# Streptomyces coelicolor Putative adenosine/adenine deaminase (SCO4644)

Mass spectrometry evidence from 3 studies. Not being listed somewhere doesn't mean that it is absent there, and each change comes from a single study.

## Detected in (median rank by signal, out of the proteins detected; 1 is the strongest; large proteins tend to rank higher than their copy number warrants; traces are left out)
• cultured cells  rank 980 of 1800 (3 studies, 970 to 1200)

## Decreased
• strain 2H1I vs wild type — Streptomyces coelicolor colonies grown on SFM agar — 2.5x (n=3)
• strain 8H1B vs wild type — Streptomyces coelicolor colonies grown on SFM agar — 1.7x (n=3)
• strain 9H1A vs wild type — Streptomyces coelicolor colonies grown on SFM agar — 3.6x (n=3)
• strain 9H1B vs wild type — Streptomyces coelicolor colonies grown on SFM agar — 2.1x (n=3)